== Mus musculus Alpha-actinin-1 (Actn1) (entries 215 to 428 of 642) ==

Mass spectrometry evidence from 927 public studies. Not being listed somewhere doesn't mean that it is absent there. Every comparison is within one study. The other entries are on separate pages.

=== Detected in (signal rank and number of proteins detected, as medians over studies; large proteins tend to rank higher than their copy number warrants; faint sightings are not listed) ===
colon tuft cells: rank 220 of 830 (1 study)
cardiac endothelial cells: rank 350 of 2100 (1 study)
back skin: rank 460 of 3600 (1 study)
bone marrow-derived dendritic cells (Mus musculus with Murine coronavirus): rank 390 of 2600 (1 study)
calvaria: rank 520 of 4600 (1 study)
kidney: rank 550 of 5100 (25 studies, middle half 350 to 720)
germinal vesicle oocytes: rank 470 of 3800 (2 studies, 310 to 630)
lens fiber cells: rank 370 of 2300 (1 study)
hippocampal neurons: rank 660 of 7300 (2 studies, 340 to 980)
medial forebrain bundle: rank 300 of 1500 (1 study)
nucleus pulposus: rank 510 of 4300 (1 study)
intestinal villus: rank 250 of 1000 (1 study)
gastrocnemius muscle: rank 380 of 2300 (6 studies, 140 to 500)
liver-recruited macrophages: rank 540 of 4600 (1 study)
hematopoietic stem cells: rank 560 of 5100 (2 studies, 220 to 900)
soleus muscle: rank 420 of 2700 (7 studies, 240 to 1900)
PMJ2-R cells: rank 150 of 370 (1 study)
neural progenitor cells: rank 390 of 2400 (3 studies, 110 to 710)
muscle-tendon junction: rank 480 of 3400 (1 study)
heart endothelial cells: rank 240 of 820 (1 study)
tail tendon: rank 400 of 2300 (1 study)
spermatogonia: rank 640 of 5900 (2 studies, 610 to 670)
midbrain: rank 600 of 5100 (1 study)
NSC-34 cells: rank 670 of 6300 (1 study)
CGR8 cells: rank 650 of 6000 (1 study)
oocytes: rank 390 of 2000 (7 studies, 240 to 3400)
BV-2 cells: rank 680 of 6000 (5 studies, 170 to 760)
RIL-175 cells: rank 380 of 1900 (1 study)
lineage-negative bone marrow cells: rank 560 of 4000 (1 study)
colonic mucus: rank 350 of 1500 (1 study)
cortical GFP-negative cells: rank 560 of 3900 (2 studies, 310 to 810)
back skin dermis: rank 390 of 1900 (1 study)
embryonic heart ventricle: rank 200 of 500 (1 study)
mini-oocytes: rank 710 of 6000 (1 study)
corpus callosum: rank 660 of 5100 (2 studies, 370 to 940)
IMG microglial cells: rank 810 of 7700 (2 studies, 610 to 1000)
cardiomyocytes: rank 370 of 1600 (4 studies, 150 to 730)
skeletal muscle: rank 530 of 3200 (14 studies, middle half 370 to 850)
CD8+ T cells: rank 770 of 6500 (14 studies, middle half 140 to 1600)
sciatic nerve: rank 550 of 3300 (3 studies, 520 to 710)
RAW264.7 cells (Mus musculus with Streptococcus suis): rank 520 of 2800 (1 study)
left atrium: rank 710 of 5300 (2 studies, 690 to 730)
muscle: rank 580 of 3500 (3 studies, 380 to 1200)
EpH4 cells: rank 420 of 1800 (1 study)
cortical projection neurons: rank 370 of 1400 (1 study)
heart left ventricle: rank 500 of 2500 (6 studies, 420 to 940)
full-grown oocytes: rank 570 of 3200 (2 studies, 530 to 600)
heart: rank 620 of 3500 (32 studies, middle half 400 to 910)
tibialis anterior muscle: rank 460 of 1900 (4 studies, 240 to 680)
peripheral nerve: rank 580 of 2900 (1 study)
gastric epithelial cells: rank 720 of 4400 (1 study)
heart infarct border zone: rank 590 of 2900 (1 study)
saliva: rank 580 of 2700 (1 study)
morula: rank 550 of 2400 (4 studies, 390 to 950)
adipose tissue: rank 920 of 6500 (1 study)
neuroblastoma tumor: rank 1000 of 8200 (2 studies, 860 to 1200)
MC3T3 cells: rank 260 of 480 (1 study)
rod photoreceptors: rank 380 of 1100 (1 study)
mammary tumor cells: rank 620 of 2800 (2 studies, 48 to 1200)
liver: rank 790 of 4500 (88 studies, middle half 540 to 1100)
astrocytes: rank 980 of 6800 (2 studies, 31 to 1900)
8-cell embryo: rank 520 of 1900 (4 studies, 380 to 620)
pancreatic ductal adenocarcinoma xenograft (Homo sapiens with Mus musculus): rank 650 of 2800 (1 study)
olfactory bulb: rank 880 of 5200 (2 studies, 200 to 1600)
intestinal epithelial cells: rank 1100 of 7300 (1 study)
hypothalamus: rank 740 of 3600 (8 studies, middle half 510 to 1200)
right ventricle: rank 870 of 4800 (4 studies, 350 to 2500)
hepatocytes: rank 920 of 5300 (4 studies, 740 to 1900)
neocortex: rank 910 of 5100 (1 study)
dentate gyrus: rank 790 of 3800 (2 studies, 600 to 980)
amniotic fluid: rank 300 of 530 (1 study)
kidney cortex: rank 540 of 1700 (2 studies, 390 to 700)
4-cell embryo: rank 550 of 1700 (4 studies, 350 to 620)
intestinal crypts: rank 820 of 3800 (2 studies, 660 to 970)
primary neurons: rank 950 of 5000 (2 studies, 340 to 1600)
2-cell embryo: rank 580 of 1800 (2 studies, 560 to 600)
spinal cord stem cell cultures: rank 950 of 4900 (1 study)
RAW264.7 cells: rank 850 of 3800 (6 studies, 280 to 1200)
left ventricle: rank 950 of 4700 (6 studies, 160 to 2400)
blood basophils: rank 850 of 3700 (1 study)
bone marrow stromal cells: rank 400 of 800 (1 study)
cortical neurons (Mus musculus with West Nile virus): rank 1000 of 4800 (1 study)
T-cell blasts: rank 930 of 4100 (1 study)
cancer-associated fibroblasts: rank 1100 of 5500 (1 study)
peritoneal macrophages: rank 1200 of 6800 (1 study)
ventral tegmental area: rank 870 of 3200 (1 study)
suprachiasmatic nucleus: rank 600 of 1500 (1 study)
ear dermis: rank 690 of 2000 (1 study)
immortalized bone marrow-derived macrophages: rank 1100 of 4400 (5 studies, 180 to 2000)
1-cell embryo: rank 710 of 2000 (2 studies, 710 to 720)
trachea: rank 570 of 1300 (1 study)
fetal liver HSPCs: rank 980 of 3800 (1 study)
embryonic cerebral cortex: rank 1300 of 6200 (2 studies, 1100 to 1400)
Th17 cells: rank 1100 of 4600 (2 studies, 1100 to 1200)
NCU10K cells: rank 990 of 3600 (1 study)
neural stem cells: rank 1100 of 4000 (3 studies, 730 to 1300)
metaphase II oocytes: rank 690 of 1600 (1 study)
blood progenitor cells: rank 1600 of 8300 (1 study)
testis: rank 1400 of 5900 (7 studies, 370 to 1800)
oocytes and preimplantation embryos: rank 910 of 2600 (1 study)
ileum (Mus musculus with Schistosoma mansoni): rank 590 of 1100 (1 study)
forebrain excitatory neurons: rank 1200 of 4700 (1 study)
feces: rank 580 of 990 (1 study)
cultured hippocampal neurons: rank 1200 of 4400 (1 study)
ascites: rank 720 of 1500 (2 studies, 620 to 810)
brown adipose tissue: rank 1200 of 3800 (8 studies, middle half 870 to 1200)
brainstem: rank 1300 of 5000 (2 studies, 1000 to 1600)
peritoneal exudate cells: rank 1300 of 4700 (1 study)
activated T cells: rank 910 of 2300 (1 study)
Hepa 1-6 cells: rank 1500 of 6100 (2 studies, 600 to 2400)
small intestine epithelium: rank 1300 of 4200 (2 studies, 1100 to 1400)
microglia: rank 1400 of 5600 (10 studies, middle half 300 to 1600)
cornea: rank 650 of 1100 (1 study)
primary hepatocytes: rank 1400 of 4900 (2 studies)
J774A.1 cells: rank 1500 of 5900 (1 study)
quadriceps muscle: rank 1300 of 4000 (3 studies, 260 to 1300)
retina: rank 1100 of 3100 (15 studies, middle half 700 to 1500)
kidney tubules: rank 1600 of 6100 (2 studies, 1400 to 1800)
BMA3.1A7 cells: rank 1500 of 5500 (1 study)
type II pneumocytes: rank 840 of 1600 (1 study)
cortical neurons: rank 1600 of 5500 (7 studies, 680 to 2000)
bone marrow inflammatory monocytes: rank 1800 of 6700 (1 study)
cerebellum: rank 1300 of 3600 (11 studies, middle half 970 to 1900)
blood plasma: rank 900 of 1700 (2 studies, 410 to 1400)
cerebrospinal fluid: rank 1000 of 1800 (1 study)
AML cells: rank 1700 of 5600 (1 study)
hematopoietic progenitor cells: rank 2100 of 6600 (1 study)
peritoneal mast cells: rank 1800 of 4700 (1 study)
mammary xenograft tumor (Homo sapiens with Mus musculus): rank 2400 of 8100 (1 study)
cytotoxic T cells: rank 2200 of 6600 (5 studies, 1700 to 2700)
inhibitory forebrain neurons: rank 1700 of 3800 (1 study)
preMegE bone marrow progenitors: rank 1800 of 4200 (1 study)
B cells: rank 2200 of 6000 (3 studies, 1100 to 3700)
leukemia stem cells: rank 2200 of 6100 (2 studies, 1000 to 3400)
cecal contents (microbial community with Mus musculus): rank 1200 of 1800 (1 study)
spinal cord: rank 1700 of 3400 (4 studies, 410 to 1800)
induced regulatory T cells: rank 1800 of 3800 (1 study)
rectus femoris muscle: rank 1700 of 2700 (1 study)
preCFU-E bone marrow progenitors: rank 2600 of 4400 (1 study)
spermatocytes: rank 3400 of 7000 (1 study)
mast cells: rank 4100 of 6600 (1 study)

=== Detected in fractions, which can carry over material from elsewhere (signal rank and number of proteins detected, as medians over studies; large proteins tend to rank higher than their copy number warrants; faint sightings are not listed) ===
embryonic fibroblasts, membranes: rank 7 of 3700 (1 study)
embryonic fibroblasts, cytoplasm: rank 12 of 2000 (1 study)
primary myoblasts, cytoplasm: rank 17 of 3800 (1 study)
C2C12 cells, nucleus: rank 32 of 5800 (1 study)
pancreatic stellate cells, culture medium: rank 7 of 260 (1 study)
placenta, extracellular vesicles: rank 21 of 1200 (1 study)
SCLC cells, extracellular vesicles: rank 30 of 2300 (1 study)
urinary bladder, integral membranes: rank 28 of 1800 (1 study)
dermal fibroblasts, culture medium: rank 15 of 510 (3 studies, 12 to 84)
hepatocytes, culture medium: rank 25 of 1400 (1 study)
iKras PDAC cells, RNA-bound proteins (OOPS interface): rank 34 of 2200 (1 study)
cerebral cortex, synaptoneurosomes: rank 55 of 5500 (2 studies, 35 to 75)
brain, synaptoneurosomes: rank 51 of 4300 (1 study)
hippocampus, FACS-sorted mossy fiber synaptosomes: rank 43 of 2400 (1 study)
Renca cells, extracellular vesicles: rank 26 of 840 (1 study)
E0771 LM2 cells, plasma membrane: rank 52 of 3300 (1 study)
C2C12 cells, cytoplasm: rank 77 of 6900 (1 study)
lung, nuclear extract: rank 80 of 7400 (1 study)
9091 pancreatic cancer cells, culture medium: rank 50 of 2700 (1 study)
astrocytes, culture medium: rank 58 of 3400 (1 study)
iKras PDAC cells, OOPS organic phase: rank 52 of 2600 (1 study)
spleen, integral membranes: rank 56 of 2200 (1 study)
TKE2 cells, extracellular vesicles: rank 42 of 1200 (1 study)
4T1 cells, extracellular vesicles: rank 42 of 1100 (1 study)
pancreatic cancer cells, culture medium: rank 71 of 2800 (1 study)
bone marrow neutrophils, neutrophil extracellular traps: rank 93 of 4600 (1 study)
embryonic fibroblasts, culture medium: rank 69 of 2300 (2 studies, 68 to 70)
pancreatic ductal adenocarcinoma cells, integrin adhesion complexes: rank 30 of 420 (1 study)
prostate dorsolateral lobe, extracellular matrix: rank 52 of 1200 (1 study)
bone marrow neutrophils, neutrophil extracellular traps (Mus musculus with SFTS virus): rank 98 of 4200 (1 study)
4T1 cells, big extracellular vesicles: rank 40 of 620 (1 study)
pancreas, soluble fraction: rank 100 of 4000 (1 study)
HCA1 hepatocellular carcinoma cells, extracellular vesicles: rank 39 of 560 (1 study)
small intestinal epithelial cells, membranes: rank 140 of 6400 (1 study)
brain endothelial cells, culture medium: rank 78 of 2000 (1 study)
small intestinal epithelial cells, cytosol: rank 130 of 4900 (1 study)
MIN6 cells, culture medium: rank 59 of 1100 (1 study)
small intestine, extracellular vesicles: rank 58 of 900 (1 study)
4T1 cells, microvesicles: rank 46 of 460 (1 study)
lung, insoluble fraction: rank 96 of 2000 (1 study)
fibroblasts, culture medium: rank 96 of 1900 (2 studies, 57 to 130)
T cells, extracellular vesicles: rank 57 of 620 (1 study)
hepatic stellate cells, cytosol: rank 130 of 3100 (1 study)
bone marrow c-Kit+ cells, culture medium: rank 76 of 1000 (1 study)
cerebral cortex, synaptic membranes: rank 82 of 1100 (1 study)
gonadal white adipocytes, culture medium: rank 210 of 6900 (1 study)
3T3-J2 fibroblasts, culture medium: rank 86 of 1100 (1 study)
lung, integral membranes: rank 120 of 2200 (1 study)
8661 pancreatic cancer cells, culture medium: rank 140 of 2600 (1 study)
splenic dendritic cells, plasma membrane: rank 100 of 1400 (1 study)
lung, soluble fraction: rank 130 of 1900 (1 study)
bone marrow-derived macrophages, culture medium: rank 100 of 1200 (1 study)
prefrontal cortex, synaptic membranes: rank 160 of 3100 (1 study)
mouse embryonic fibroblasts, extracellular vesicles: rank 58 of 380 (1 study)
bone marrow, cytoplasm: rank 260 of 7300 (1 study)
dermal microvascular endothelial cells, extracellular vesicles: rank 180 of 3300 (1 study)
GT1-7 cells, mitochondria: rank 190 of 3400 (1 study)
cerebral cortex, synaptosomes: rank 260 of 6400 (2 studies, 160 to 350)
GT1-7 cells, light organelle pellet: rank 190 of 3500 (1 study)
keratinocytes, culture medium: rank 60 of 330 (1 study)
embryonic stem cells, cytosol: rank 190 of 3300 (1 study)
spinal cord, insoluble fraction: rank 210 of 3800 (1 study)
brain, synaptic vesicles: rank 200 of 3100 (1 study)
C2C12 myotubes, culture medium: rank 130 of 1200 (1 study)
synaptosomes: rank 180 of 2300 (2 studies, 170 to 180)
brain, membranes: rank 230 of 3900 (3 studies, 210 to 350)
MH-S cells, extracellular vesicles: rank 250 of 4300 (1 study)
heart, membranes: rank 270 of 4900 (1 study)
cortical cultures, culture medium (Mus musculus with Human alphaherpesvirus 1): rank 200 of 2600 (1 study)
macrophages, ribosomes: rank 150 of 1400 (1 study)
epiblast stem cells, chromatin: rank 240 of 4000 (1 study)
embryonic stem cells, nuclear extract: rank 210 of 2700 (1 study)
MC38 cells, culture medium: rank 170 of 1800 (1 study)